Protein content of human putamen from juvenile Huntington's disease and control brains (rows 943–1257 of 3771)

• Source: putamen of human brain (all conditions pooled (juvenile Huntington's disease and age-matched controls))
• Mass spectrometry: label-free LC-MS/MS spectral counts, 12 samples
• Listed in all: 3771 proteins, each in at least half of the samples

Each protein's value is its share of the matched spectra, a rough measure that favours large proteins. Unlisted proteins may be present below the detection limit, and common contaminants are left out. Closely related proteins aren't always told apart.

943. BDH1, D-beta-hydroxybutyrate dehydrogenase, mitochondrial: 290 ppm
944. FERMT2, Fermitin family homolog 2: 290 ppm
945. SSB, Lupus La protein: 290 ppm
946. KCTD12, BTB/POZ domain-containing protein KCTD12: 290 ppm
947. DCTN4, Dynactin subunit 4: 290 ppm
948. PSMB5, Proteasome subunit beta type-5: 290 ppm
949. S100A13, Protein S100-A13: 290 ppm
950. ASRGL1, Isoaspartyl peptidase/L-asparaginase: 290 ppm
951. MECP2, Methyl-CpG-binding protein 2: 290 ppm
952. SARS2, Serine--tRNA ligase, mitochondrial: 290 ppm
953. CYB5R2, NADH-cytochrome b5 reductase 2: 290 ppm
954. RASAL1, RasGAP-activating-like protein 1: 290 ppm
955. GAS7, Growth arrest-specific protein 7: 290 ppm
956. TNPO1, Transportin-1: 290 ppm
957. AUH, Methylglutaconyl-CoA hydratase, mitochondrial: 290 ppm
958. NIPSNAP3A, Protein NipSnap homolog 3A: 290 ppm
959. CEND1, Cell cycle exit and neuronal differentiation protein 1: 290 ppm
960. FAM162A, Protein FAM162A: 290 ppm
961. STAT1, Signal transducer and activator of transcription 1-alpha/beta: 290 ppm
962. COPS3, COP9 signalosome complex subunit 3: 290 ppm
963. TTYH1, Protein tweety homolog 1: 290 ppm
964. HGS, Hepatocyte growth factor-regulated tyrosine kinase substrate: 290 ppm
965. KARS1, Lysine--tRNA ligase: 290 ppm
966. ARRB1, Beta-arrestin-1: 290 ppm
967. RAP2A, Ras-related protein Rap-2a: 280 ppm
968. TARS1, Threonine--tRNA ligase 1, cytoplasmic: 280 ppm
969. SLC25A5, ADP/ATP translocase 2: 280 ppm
970. TPD52L2, Tumor protein D54: 280 ppm
971. ATP2A2, Sarcoplasmic/endoplasmic reticulum calcium ATPase 2: 280 ppm
972. MFN2, Mitofusin-2: 280 ppm
973. SNTB1, Beta-1-syntrophin: 280 ppm
974. TXNRD1, Thioredoxin reductase 1, cytoplasmic: 280 ppm
975. RAB35, Ras-related protein Rab-35: 280 ppm
976. VPS4A, Vacuolar protein sorting-associated protein 4A: 280 ppm
977. NECAB2, N-terminal EF-hand calcium-binding protein 2: 280 ppm
978. LARP1, La-related protein 1: 280 ppm
979. PTGR1, Prostaglandin reductase 1: 280 ppm
980. ARL3, ADP-ribosylation factor-like protein 3: 280 ppm
981. LGALS3BP, Galectin-3-binding protein: 280 ppm
982. TRIM2, Tripartite motif-containing protein 2: 280 ppm
983. DPYSL2, Dihydropyrimidinase-related protein 2: 280 ppm
984. CLTA, Clathrin light chain A: 280 ppm
985. NAP1L4, Nucleosome assembly protein 1-like 4: 280 ppm
986. ACADM, Medium-chain specific acyl-CoA dehydrogenase, mitochondrial: 280 ppm
987. ATP5ME, ATP synthase F(0) complex subunit e, mitochondrial: 280 ppm
988. ANXA11, Annexin A11: 280 ppm
989. CUL2, Cullin-2: 280 ppm
990. HDHD2, Haloacid dehalogenase-like hydrolase domain-containing protein 2: 280 ppm
991. RAB8B, Ras-related protein Rab-8B: 280 ppm
992. MAP2K4, Dual specificity mitogen-activated protein kinase kinase 4: 280 ppm
993. CDH13, Cadherin-13: 280 ppm
994. STXBP5, Syntaxin-binding protein 5: 280 ppm
995. NDUFA8, NADH dehydrogenase [ubiquinone] 1 alpha subcomplex subunit 8: 280 ppm
996. APOD, Apolipoprotein D: 280 ppm
997. CAMK1, Calcium/calmodulin-dependent protein kinase type 1: 280 ppm
998. CDS2, Phosphatidate cytidylyltransferase 2: 280 ppm
999. COPA, Coatomer subunit alpha: 280 ppm
1000. NCOA7, Nuclear receptor coactivator 7: 270 ppm
1001. SYT7, Synaptotagmin-7: 270 ppm
1002. EIF2S1, Eukaryotic translation initiation factor 2 subunit 1: 270 ppm
1003. ARL6IP5, PRA1 family protein 3: 270 ppm
1004. DDX3X, ATP-dependent RNA helicase DDX3X: 270 ppm
1005. H1-0, Histone H1.0: 270 ppm
1006. PPT1, Palmitoyl-protein thioesterase 1: 270 ppm
1007. PSME1, Proteasome activator complex subunit 1: 270 ppm
1008. SCFD1, Sec1 family domain-containing protein 1: 270 ppm
1009. PON2, Paraoxonase 2, isoform CRA_a: 270 ppm
1010. NGEF, Ephexin-1: 270 ppm
1011. CDC42BPB, Serine/threonine-protein kinase MRCK beta: 270 ppm
1012. ATAD3A, ATPase family AAA domain-containing protein 3A: 270 ppm
1013. SEC24C, Protein transport protein Sec24C: 270 ppm
1014. RPL8, Large ribosomal subunit protein uL2: 270 ppm
1015. RAB3GAP1, Rab3 GTPase-activating protein catalytic subunit: 270 ppm
1016. SHANK3, SH3 and multiple ankyrin repeat domains protein 3: 270 ppm
1017. NDUFB4, NADH dehydrogenase [ubiquinone] 1 beta subcomplex subunit 4: 270 ppm
1018. ITGB1, Integrin beta-1: 270 ppm
1019. TTR, Transthyretin: 270 ppm
1020. CORO1C, Coronin-1C: 270 ppm
1021. SLC1A4, Neutral amino acid transporter A: 270 ppm
1022. HNRNPC, Heterogeneous nuclear ribonucleoproteins C1/C2: 270 ppm
1023. MATR3, Matrin-3: 270 ppm
1024. NAGK, N-acetyl-D-glucosamine kinase: 270 ppm
1025. LGI1, Leucine-rich glioma-inactivated protein 1: 270 ppm
1026. ATP5MF-PTCD1, ATP5MF-PTCD1 readthrough: 270 ppm
1027. RPL17, Large ribosomal subunit protein uL22: 270 ppm
1028. STAM, Signal transducing adapter molecule 1: 270 ppm
1029. BPNT1, 3'(2'),5'-bisphosphate nucleotidase 1: 270 ppm
1030. NUTF2, Nuclear transport factor 2: 270 ppm
1031. SH3BGRL, Adapter SH3BGRL: 260 ppm
1032. HNRNPUL2, Heterogeneous nuclear ribonucleoprotein U-like protein 2: 260 ppm
1033. HRAS, GTPase HRas: 260 ppm
1034. DDX5, Probable ATP-dependent RNA helicase DDX5: 260 ppm
1035. TFG, Protein TFG: 260 ppm
1036. NDUFS6, NADH dehydrogenase [ubiquinone] iron-sulfur protein 6, mitochondrial: 260 ppm
1037. MARS1, Methionine--tRNA ligase, cytoplasmic: 260 ppm
1038. BLVRA, Biliverdin reductase A: 260 ppm
1039. JAM3, Junctional adhesion molecule C: 260 ppm
1040. NDUFA6, NADH dehydrogenase [ubiquinone] 1 alpha subcomplex subunit 6: 260 ppm
1041. COL1A1, Collagen alpha-1(I) chain: 260 ppm
1042. KIAA0513, Uncharacterized protein KIAA0513: 260 ppm
1043. HNRNPH3, Heterogeneous nuclear ribonucleoprotein H3: 260 ppm
1044. HTT, Huntingtin: 260 ppm
1045. SPTBN1, Spectrin beta chain, non-erythrocytic 1: 260 ppm
1046. DUSP3, Dual specificity protein phosphatase 3: 260 ppm
1047. APPL1, DCC-interacting protein 13-alpha: 260 ppm
1048. CPLX2, Complexin-2: 260 ppm
1049. APEX1, DNA repair nuclease/redox regulator APEX1: 260 ppm
1050. COPS6, COP9 signalosome complex subunit 6: 260 ppm
1051. PRMT5, Protein arginine N-methyltransferase 5: 260 ppm
1052. MARCKSL1, MARCKS-related protein: 260 ppm
1053. SNX3, Sorting nexin-3: 260 ppm
1054. GABARAPL2, Gamma-aminobutyric acid receptor-associated protein-like 2: 260 ppm
1055. RAB5B, Ras-related protein Rab-5B: 260 ppm
1056. PPIF, Peptidyl-prolyl cis-trans isomerase F, mitochondrial: 260 ppm
1057. BCKDHA, 2-oxoisovalerate dehydrogenase subunit alpha, mitochondrial: 260 ppm
1058. PSIP1, PC4 and SFRS1-interacting protein: 260 ppm
1059. SCAMP1, Secretory carrier-associated membrane protein 1: 260 ppm
1060. STK39, STE20/SPS1-related proline-alanine-rich protein kinase: 250 ppm
1061. SGTA, Small glutamine-rich tetratricopeptide repeat-containing protein alpha: 250 ppm
1062. STX7, Syntaxin-7: 250 ppm
1063. S100A1, Protein S100-A1: 250 ppm
1064. NFS1, Cysteine desulfurase: 250 ppm
1065. UQCRH, Cytochrome b-c1 complex subunit 6, mitochondrial: 250 ppm
1066. HIP1, Huntingtin-interacting protein 1: 250 ppm
1067. GPR158, Metabotropic glycine receptor: 250 ppm
1068. ERP29, Endoplasmic reticulum resident protein 29: 250 ppm
1069. DDX39B, Spliceosome RNA helicase DDX39B: 250 ppm
1070. C1orf198, Uncharacterized protein C1orf198: 250 ppm
1071. PSMD7, 26S proteasome non-ATPase regulatory subunit 7: 250 ppm
1072. MYADM, Myeloid-associated differentiation marker: 250 ppm
1073. PLPBP, Pyridoxal phosphate homeostasis protein: 250 ppm
1074. NDUFA5, NADH dehydrogenase [ubiquinone] 1 alpha subcomplex subunit 5: 250 ppm
1075. PSMB2, Proteasome subunit beta type-2: 250 ppm
1076. PALS2, Protein PALS2: 250 ppm
1077. C2CD2L, Phospholipid transfer protein C2CD2L: 250 ppm
1078. EPHA4, Ephrin type-A receptor 4: 250 ppm
1079. YKT6, Synaptobrevin homolog YKT6: 250 ppm
1080. TBCA, Tubulin-specific chaperone A: 250 ppm
1081. NDUFB8, NADH dehydrogenase [ubiquinone] 1 beta subcomplex subunit 8, mitochondrial: 250 ppm
1082. RAP1GAP2, Rap1 GTPase-activating protein 2: 250 ppm
1083. CHCHD3, MICOS complex subunit: 250 ppm
1084. RAB18, Ras-related protein Rab-18: 250 ppm
1085. GNA11, Guanine nucleotide-binding protein subunit alpha-11: 250 ppm
1086. ARPC5L, Actin-related protein 2/3 complex subunit 5-like protein: 250 ppm
1087. PPP3CB, Serine/threonine-protein phosphatase 2B catalytic subunit beta isoform: 250 ppm
1088. RPL12, Large ribosomal subunit protein uL11: 250 ppm
1089. RTRAF, RNA transcription, translation and transport factor protein: 250 ppm
1090. SLC2A3, Solute carrier family 2, facilitated glucose transporter member 3: 250 ppm
1091. SYNCRIP, Heterogeneous nuclear ribonucleoprotein Q: 250 ppm
1092. RPS2, Small ribosomal subunit protein uS5: 250 ppm
1093. SEPTIN6, Septin-6: 250 ppm
1094. COX6C, Cytochrome c oxidase subunit 6C: 250 ppm
1095. NDUFB5, NADH dehydrogenase [ubiquinone] 1 beta subcomplex subunit 5, mitochondrial: 250 ppm
1096. RAB3GAP2, Rab3 GTPase-activating protein non-catalytic subunit: 250 ppm
1097. RPL7, Large ribosomal subunit protein uL30: 250 ppm
1098. RUVBL2, RuvB-like 2: 250 ppm
1099. ARMT1, Damage-control phosphatase ARMT1: 250 ppm
1100. MBLAC2, Acyl-coenzyme A thioesterase MBLAC2: 250 ppm
1101. RHOB, Rho-related GTP-binding protein RhoB: 250 ppm
1102. PLXNB1, Plexin-B1: 250 ppm
1103. PLEKHB1, Pleckstrin homology domain-containing family B member 1: 250 ppm
1104. ARHGAP35, Rho GTPase-activating protein 35: 240 ppm
1105. FXYD6, FXYD domain-containing ion transport regulator 6: 240 ppm
1106. ELOC, Elongin-C: 240 ppm
1107. ANP32A, Acidic leucine-rich nuclear phosphoprotein 32 family member A: 240 ppm
1108. COTL1, Coactosin-like protein: 240 ppm
1109. CDC42EP1, Cdc42 effector protein 1: 240 ppm
1110. NPTX1, Neuronal pentraxin-1: 240 ppm
1111. RPS5, Small ribosomal subunit protein uS7: 240 ppm
1112. COX5B, Cytochrome c oxidase subunit 5B, mitochondrial: 240 ppm
1113. KCNA1, Potassium voltage-gated channel subfamily A member 1: 240 ppm
1114. IGHA1, Immunoglobulin heavy constant alpha 1: 240 ppm
1115. HDLBP, High density lipoprotein binding protein (Vigilin), isoform CRA_a: 240 ppm
1116. TXN, Thioredoxin: 240 ppm
1117. HIP1R, Huntingtin-interacting protein 1-related protein: 240 ppm
1118. SPTB, Spectrin beta chain, erythrocytic: 240 ppm
1119. CLIC1, Chloride intracellular channel protein 1: 240 ppm
1120. QKI, KH domain-containing RNA-binding protein QKI: 240 ppm
1121. FSD1, Fibronectin type III and SPRY domain-containing protein 1: 240 ppm
1122. CHGA, Chromogranin-A: 240 ppm
1123. IGHM, Immunoglobulin heavy constant mu: 240 ppm
1124. SPART, Spartin: 240 ppm
1125. PPFIA2, Liprin-alpha-2: 240 ppm
1126. ADAP1, Arf-GAP with dual PH domain-containing protein 1: 240 ppm
1127. TRIM28, Transcription intermediary factor 1-beta: 240 ppm
1128. EIF4A2, Eukaryotic initiation factor 4A-II: 240 ppm
1129. ECHDC1, Ethylmalonyl-CoA decarboxylase: 240 ppm
1130. REEP5, Receptor expression-enhancing protein 5: 240 ppm
1131. RPS9, Small ribosomal subunit protein uS4: 240 ppm
1132. CAB39L, Calcium-binding protein 39-like: 240 ppm
1133. CTNND1, Catenin delta-1: 240 ppm
1134. ACADSB, Short/branched chain specific acyl-CoA dehydrogenase, mitochondrial: 240 ppm
1135. COL1A2, Collagen alpha-2(I) chain: 240 ppm
1136. DNPEP, Aspartyl aminopeptidase: 240 ppm
1137. CTSB, Cathepsin B: 240 ppm
1138. NCS1, Neuronal calcium sensor 1: 240 ppm
1139. RPS8, Small ribosomal subunit protein eS8: 240 ppm
1140. OGA, Protein O-GlcNAcase: 240 ppm
1141. CPNE3, Copine-3: 240 ppm
1142. SNCB, Beta-synuclein: 240 ppm
1143. BROX, BRO1 domain-containing protein BROX: 240 ppm
1144. FGF1, Fibroblast growth factor 1: 240 ppm
1145. WNK1, Serine/threonine-protein kinase WNK1: 240 ppm
1146. CRK, Adapter molecule crk: 240 ppm
1147. ATP1A3, Sodium/potassium-transporting ATPase subunit alpha-3: 240 ppm
1148. RPL15, Large ribosomal subunit protein eL15: 240 ppm
1149. GAD2, Glutamate decarboxylase 2: 240 ppm
1150. SULT4A1, Sulfotransferase 4A1: 240 ppm
1151. MTPN, Myotrophin: 240 ppm
1152. CUL4B, Cullin-4B: 240 ppm
1153. PFN2, Profilin: 230 ppm
1154. YES1, Tyrosine-protein kinase Yes: 230 ppm
1155. RHOT1, Mitochondrial Rho GTPase 1: 230 ppm
1156. TMT1A, Thiol S-methyltransferase TMT1A: 230 ppm
1157. PCBP2, Poly(rC)-binding protein 2: 230 ppm
1158. PSMB1, Proteasome subunit beta type-1: 230 ppm
1159. FN3KRP, Ketosamine-3-kinase: 230 ppm
1160. RAB1B, Ras-related protein Rab-1B: 230 ppm
1161. BRSK1, Serine/threonine-protein kinase BRSK1: 230 ppm
1162. PDCD6, Programmed cell death protein 6: 230 ppm
1163. NDUFA2, NADH dehydrogenase [ubiquinone] 1 alpha subcomplex subunit 2: 230 ppm
1164. SLC6A17, Sodium-dependent neutral amino acid transporter SLC6A17: 230 ppm
1165. PPM1H, Protein phosphatase 1H: 230 ppm
1166. FDXR, NADPH:adrenodoxin oxidoreductase, mitochondrial: 230 ppm
1167. DBT, Lipoamide acyltransferase component of branched-chain alpha-keto acid dehydrogenase complex, mitochondrial: 230 ppm
1168. ROGDI, Protein rogdi homolog: 230 ppm
1169. VBP1, Prefoldin subunit 3: 230 ppm
1170. SNX2, Sorting nexin-2: 230 ppm
1171. NONO, Non-POU domain-containing octamer-binding protein: 230 ppm
1172. LRRC57, Leucine-rich repeat-containing protein 57: 230 ppm
1173. DDX17, Probable ATP-dependent RNA helicase DDX17: 230 ppm
1174. UQCRQ, Cytochrome b-c1 complex subunit 8: 230 ppm
1175. TMSB4X, Thymosin beta-4: 230 ppm
1176. TMOD1, Tropomodulin-1: 230 ppm
1177. EIF4G2, Eukaryotic translation initiation factor 4 gamma 2: 230 ppm
1178. TBC1D24, TBC1 domain family member 24: 230 ppm
1179. NDUFS8, NADH dehydrogenase [ubiquinone] iron-sulfur protein 8, mitochondrial: 230 ppm
1180. KLC2, Kinesin light chain 2: 230 ppm
1181. PRKRA, Interferon-inducible double-stranded RNA-dependent protein kinase activator A: 220 ppm
1182. SH3GL1, Endophilin-A2: 220 ppm
1183. RELCH, RAB11-binding protein RELCH: 220 ppm
1184. PICALM, Phosphatidylinositol-binding clathrin assembly protein: 220 ppm
1185. RAB21, Ras-related protein Rab-21: 220 ppm
1186. NANS, N-acetylneuraminate-9-phosphate synthase: 220 ppm
1187. MTCL3, Microtubule cross-linking factor 3: 220 ppm
1188. EIF3J, Eukaryotic translation initiation factor 3 subunit J: 220 ppm
1189. RPS3A, Small ribosomal subunit protein eS1: 220 ppm
1190. RPL13, Large ribosomal subunit protein eL13: 220 ppm
1191. HPCAL4, Hippocalcin-like protein 4: 220 ppm
1192. POR, NADPH--cytochrome P450 reductase: 220 ppm
1193. NDUFB6, NADH dehydrogenase [ubiquinone] 1 beta subcomplex subunit 6: 220 ppm
1194. ME2, NAD-dependent malic enzyme, mitochondrial: 220 ppm
1195. MYH11, Myosin-11: 220 ppm
1196. WDR37, WD repeat-containing protein 37: 220 ppm
1197. PTK2B, Protein-tyrosine kinase 2-beta: 220 ppm
1198. SLC25A1, Tricarboxylate transport protein, mitochondrial: 220 ppm
1199. SEC22B, Vesicle-trafficking protein SEC22b: 220 ppm
1200. KYAT3, Kynurenine--oxoglutarate transaminase 3: 220 ppm
1201. EIF4E, Eukaryotic translation initiation factor 4E: 220 ppm
1202. PSMD5, 26S proteasome non-ATPase regulatory subunit 5: 220 ppm
1203. PLXNA1, Plexin-A1: 220 ppm
1204. PPA2, Inorganic pyrophosphatase 2, mitochondrial: 220 ppm
1205. NDUFS4, NADH dehydrogenase [ubiquinone] iron-sulfur protein 4, mitochondrial: 220 ppm
1206. MINK1, Misshapen-like kinase 1: 220 ppm
1207. FN1, Fibronectin: 220 ppm
1208. RAB23, Ras-related protein Rab-23: 220 ppm
1209. CYB5B, Cytochrome b5 type B: 220 ppm
1210. KGD4, Alpha-ketoglutarate dehydrogenase component 4: 220 ppm
1211. CD99L2, CD99 antigen-like protein 2: 220 ppm
1212. NAE1, NEDD8-activating enzyme E1 regulatory subunit: 220 ppm
1213. GNAL, Guanine nucleotide-binding protein G(olf) subunit alpha: 220 ppm, seen in 9 of 12
1214. TKT, Transketolase: 220 ppm
1215. GNG2, Guanine nucleotide-binding protein G(I)/G(S)/G(O) subunit gamma-2: 220 ppm
1216. RABGGTA, Geranylgeranyl transferase type-2 subunit alpha: 220 ppm
1217. PTGES3, Prostaglandin E synthase 3: 220 ppm
1218. GFAP, Glial fibrillary acidic protein: 220 ppm
1219. RPS19, Small ribosomal subunit protein eS19: 220 ppm
1220. PCYOX1, Prenylcysteine oxidase 1: 220 ppm
1221. ARMC10, Armadillo repeat-containing protein 10: 220 ppm
1222. HINT3, Adenosine 5'-monophosphoramidase HINT3: 220 ppm
1223. H2AZ1/H2AZ2, Histone H2A.Z: 220 ppm
1224. SUCLG2, Succinate--CoA ligase [GDP-forming] subunit beta, mitochondrial: 220 ppm
1225. PITHD1, PITH domain-containing protein 1: 220 ppm
1226. CYRIA, CYFIP-related Rac1 interactor A: 220 ppm
1227. ABHD12, Lysophosphatidylserine lipase ABHD12: 220 ppm
1228. OXSR1, Serine/threonine-protein kinase OSR1: 220 ppm
1229. TINAGL1, Tubulointerstitial nephritis antigen-like: 220 ppm
1230. RGS7, Regulator of G-protein signaling 7: 220 ppm
1231. VPS13C, Intermembrane lipid transfer protein VPS13C: 220 ppm
1232. KPNA6, Importin subunit alpha-7: 210 ppm
1233. OPTN, Optineurin: 210 ppm
1234. GRM3, Metabotropic glutamate receptor 3: 210 ppm
1235. ARFGEF3, Brefeldin A-inhibited guanine nucleotide-exchange protein 3: 210 ppm
1236. GBE1, 1,4-alpha-glucan-branching enzyme: 210 ppm
1237. SORBS2, Sorbin and SH3 domain-containing protein 2: 210 ppm
1238. WDR7, WD repeat-containing protein 7: 210 ppm
1239. PGM3, Phosphoacetylglucosamine mutase: 210 ppm
1240. PIP4K2C, Phosphatidylinositol 5-phosphate 4-kinase type-2 gamma: 210 ppm
1241. COPB2, Coatomer subunit beta': 210 ppm
1242. SYN3, Synapsin-3: 210 ppm
1243. ACTR10, Actin-related protein 10: 210 ppm
1244. TOLLIP, Toll-interacting protein: 210 ppm
1245. ILVBL, 2-hydroxyacyl-CoA lyase 2: 210 ppm
1246. DNAJA4, DnaJ homolog subfamily A member 4: 210 ppm
1247. SLC8A1, Sodium/calcium exchanger 1: 210 ppm
1248. MCCC2, Methylcrotonoyl-CoA carboxylase beta chain, mitochondrial: 210 ppm
1249. TIMM44, Mitochondrial import inner membrane translocase subunit TIM44: 210 ppm
1250. RBP1, Retinol-binding protein 1: 210 ppm
1251. DLG3, Disks large homolog 3: 210 ppm
1252. ACOT13, Acyl-coenzyme A thioesterase 13: 210 ppm
1253. EIF4B, Eukaryotic translation initiation factor 4B: 210 ppm
1254. CAMK4, Calcium/calmodulin-dependent protein kinase type IV: 210 ppm
1255. PPP1R14A, Protein phosphatase 1 regulatory subunit 14A: 210 ppm
1256. GUCY1B1, Guanylate cyclase soluble subunit beta-1: 210 ppm
1257. ARHGDIB, Rho GDP-dissociation inhibitor 2: 210 ppm